Gallus gallus HNRNPM (Uncharacterized protein) [Q5ZL80]

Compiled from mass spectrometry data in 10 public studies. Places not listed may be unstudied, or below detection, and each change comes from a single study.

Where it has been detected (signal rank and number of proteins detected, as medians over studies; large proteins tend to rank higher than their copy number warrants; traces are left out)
* bursa of Fabricius (Gallus gallus with Reticuloendotheliosis virus) — no. 31 of 5600 (1 study)
* chondrogenic micromass culture — no. 110 of 5900 (1 study)
* DT40 cells — no. 140 of 5100 (2 studies, 88 to 190)
* midbrain — no. 230 of 5800 (1 study)
* brain — no. 300 of 6300 (1 study)
* liver — no. 360 of 3300 (2 studies, 250 to 460)
* skeletal muscle — no. 300 of 1000 (1 study)
* embryonic fibroblasts — no. 470 of 2300 (1 study)

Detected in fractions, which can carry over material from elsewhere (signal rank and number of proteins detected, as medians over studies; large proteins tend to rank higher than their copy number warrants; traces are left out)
* DT40 cells, chromatin — no. 22 of 4200 (1 study)

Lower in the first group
* chondrogenic micromass cultures from chicken embryonic limb bud chondroprogenitor cells; day 15 vs day 1 of chondrogenic culture: 4.3× (n=3)
* chondrogenic micromass cultures from chicken embryonic limb bud chondroprogenitor cells; day 6 vs day 1 of chondrogenic culture: 6.1× (n=3)

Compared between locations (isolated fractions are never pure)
* Gallus gallus embryo cells; migrasomes (collagen) vs cell body: 2.8× lower (n=3)
* Gallus gallus embryo cells; migrasomes (trypsin) vs cell body: 2.9× lower (n=2)